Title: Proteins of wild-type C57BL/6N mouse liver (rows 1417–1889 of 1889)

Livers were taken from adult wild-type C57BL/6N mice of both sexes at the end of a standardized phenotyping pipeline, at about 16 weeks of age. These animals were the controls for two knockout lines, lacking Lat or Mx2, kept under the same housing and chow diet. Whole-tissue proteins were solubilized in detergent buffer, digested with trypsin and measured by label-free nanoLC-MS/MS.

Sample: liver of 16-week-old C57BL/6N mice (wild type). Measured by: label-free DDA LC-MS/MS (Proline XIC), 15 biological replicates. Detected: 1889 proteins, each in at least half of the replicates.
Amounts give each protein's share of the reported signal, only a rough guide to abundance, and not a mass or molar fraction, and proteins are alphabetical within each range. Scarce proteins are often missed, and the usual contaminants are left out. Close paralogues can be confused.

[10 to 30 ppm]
Aarsd1; Abcb7; Abcc2; Abcc6; Acacb; Acnat1; Adrm1; Adss1; Aldoc; Anxa11; Ap3d1; Api5; Apip; Arpc1a; Arpc5l; Atg3; Atg7; Atp1b3; Atp6v1a; Atp6v1e1; Btf3; Btf3l4.
Bub3; C4b; Ca8; Cab39; Capn1; Casp3; Cd81; Cdo1; Cfb; Clic1; Cnn3; Cops3; Cops6; Coq3; Cp; Cryl1; Cul4a; Cyp2b19; Cyp39a1; Cyp3a25; Cyp3a41a; Cyp4b1.
Cyp7a1; Dcaf11; Dcakd; Dctn2; Dhrs7b; Dhx9; Dkc1; Drg1; Dtx3l; Eif1; Eif1ax; Eif3d; Eif4b; Eif4h; Eif5b; Epn1; Ergic1; Etnk2; Fabp2; Fads1; Faf2; FAM120A.
Fam210b; Fbxo22; Fdxr; Fkbp1a; Flnb; Fn1; Fuom; G6pdx; Galt; Gart; Gimap4; Glb1; Gltpd2; Gna11; Gnai2; Gnai3; Gnpda1; Gorasp2; Gstm5; H1-2; H1-5; H3c1.
Hmbs; Hnrnpul2; Hspa1b; Hspg2; Impdh2; Ist1; Itih4; Itpa; Khsrp; L3hypdh; Lpcat3; Lrpap1; Lss; Lyplal1; M6pr; Maoa; Mapk1; Metap2; Mgst3; Mocs1; Mrpl19; Mrps2.
Mrps22; Mrps23; Mrps30; Mtfp1; Mthfs; Mtnd4; Mtx2; Mvd; Myg1; Myo1c; Naa50; Naga; Nans; Nap1l1; Nedd4; Nmi; Nploc4; Nsfl1c; Nudt21; Opa3; Ostf1; Pacsin2.
Pafah1b1; Pafah1b2; Pcbd2; Pdk1; Pdlim1; Pex11b; Pex16; Pex5; Pfkl; Pgp; Pgrmc2; Plaa; Plbd1; Pmvk; Ppm1a; Ppm1b; Ppp1cc; Prmt1; Psme3; Ptges2; Ptpa; Q8VE95 (UPF0598 protein C8orf82 homolog).
Rab21; Rab3d; Rab5b; Rab8a; Rabggta; Rad23a; Rad23b; Ranbp1; Rbm47; Rtn4ip1; Ruvbl2; Samhd1; Scarb1; Scarb2; Sec23b; Slc25a16; Slc67a1; Snrpb2; Sntb1; Soat2; Sqle; Sri.
Srpra; Srsf7; Stard5; Sult1b1; Sumo3; Tagln2; Tapbp; Tbcel; Tbl2; Tjp1; Tmed5; Tmem135; Tmx1; Tnpo1; Tor1aip2; Triobp; Tsn; Tuba1c; Tubal3; Tubb4a; Ube2m; Ubxn1.
Ubxn4; Ufc1; Ufm1; Ufsp2; Ugt3a1; Upf1; Vars1; Vps4b; Xpnpep1; Ykt6; Zmpste24.

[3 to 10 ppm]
Abcb10; Abcg2; Abracl; Acot2; Acp1; Acp5; Acsf3; Acsl4; Actg1; Ahcyl2; Aimp1; Ambp; Anp32b; Anxa1.
Aox1; Ap3m1; Apob; Araf; Arhgef19; Atp5mc2; Atp6v1c1; Atp6v1h; Bche; Bcs1l; Btd; C8g; Casp6; Cd38.
Cdk5; Cdk5rap3; Chchd2; Cideb; Cisd2; Ckb; Clpb; Cobll1; Commd2; Cops7a; Coro7; Cpne1; Cse1l; Ctss.
Cul1; Cul2; Dap3; Ddx17; Ddx39a; Des; Dhrs11; Diaph1; Dnm2; Dpm1; Dpp7; Drg2; Eif2b5; Enpep.
Epb41l5; Erlin2; Fam98b; Fdft1; Fkbp11; Flad1; Flot1; Flot2; Fscn1; Galk2; Grb2; Hexa; Hnrnpa0; Hnrnpul1.
Hp; Hp1bp3; Hspb1; Idnk; Ighm; Ilk; Inhca; Inpp1; Ipo5; Ipo7; Isoc2b; Itgb1; Itih1; Itih2.
Kpna1; Kpna4; Lamp1; Lancl1; Lars1; Ldhb; Lgals3bp; Lmf1; Lpp; Lrp1; Lsr; Magoh; Maip1; Man1a1.
Man2a1; Mapk14; Mcee; Mcts1; Mia2; Mien1; Mindy1; Mmaa; Mob1b; Mocos; Mrpl1; Mrpl10; Mrpl16; Mrpl28.
Mrpl37; Mrps17; Mrps5; Mrps7; Mtch1; Mug2; Mvk; Mybbp1a; Nap1l4; Ndufv3; Nfu1; Nhlrc2; Nnmt; Nomo1.
Nt5c; Nucb1; Nutf2; Ociad2; Orm1; Oxa1l; Pals2; Parp9; Pex6; Pgm2; Pgm3; Pigr; Pitpna; Pla2g15.
Plin3; Plxnb2; Ppp1cb; Ppp2r2a; Ppp2r5a; Ppp6r3; Prkaca; Prkacb; Prkar1a; Prps2; Psmd8; Psmd9; Ptgs1; Ptpmt1.
Ptpn11; Ptpn6; Purb; Rab4a; Rangap1; Rbbp4; Rer1; Rhot1; Rras; Rras2; Sar1a; Sarnp; Sdsl; Sec62.
Selenof; Septin10; Septin11; Serpina1a; Serpina3n; Serpinb1a; Sf3b1; Sirt3; Skic8; Slc25a23; Slc33a1; Slco2b1; Snf8; Snx12.
Sorbs2; Sphk2; Sptbn1; Srr; Srsf10; Srsf3; Srsf4; Srsf6; Stat1; Tat; Tbrg4; Them4; Timm23; Timm9.
Tm9sf3; Tmem126a; Tollip; Tpm1; Tra2b; Uap1; Ube2v1; Ufd1; Uggt1; Usp15; Usp4; Vat1; Vmp1; Vnn1.
Vtn; Wbp2; Xpnpep3; Xpo7; Yars2.

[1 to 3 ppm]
Actr1a; Akr1b8; Arl8b; Cab39l; Capns1; Chil3; Cnot1; Copg2; Crip2; Dazap1; Ecpas; Ecsit; Fxr1; Gnaq; Ilvbl; Kdelr2.
Krt19; Larp1; Mapk10; Mcat; Mdp1; Mospd2; Mrps31; Mtnd1; Ndrg1; Ninj1; Nln; Nlrx1; P03987 (Ig gamma-3 chain C region); Pea15; Pitrm1; Prpf8.
Ptbp3; Pygb; Sae1; Slco1a4; Sorbs1; Stxbp3; Tprkb; Uba2; Ube2g1; Vps25.

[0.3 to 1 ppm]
Eif4g3; Ezr; Gfm2; Phkb; Ppp2r1b; Slc38a4; Usp9x.